**Amidase (PA14_56520), Pseudomonas aeruginosa**

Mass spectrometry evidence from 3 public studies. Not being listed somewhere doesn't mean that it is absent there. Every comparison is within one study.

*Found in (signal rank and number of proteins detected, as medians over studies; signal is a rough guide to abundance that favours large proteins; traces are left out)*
- pellicle biofilm	#850 of 1800 (1 study)

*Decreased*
- nutrient-replete growth vs 48 h nitrogen starvation, in Pseudomonas aeruginosa UCBPP-PA14 cells in MOPS minimal medium: 7× (n=4)
- 10 h vs 1 h of growth, in Pseudomonas aeruginosa PA14 liquid cultures: 1.7× (n=4)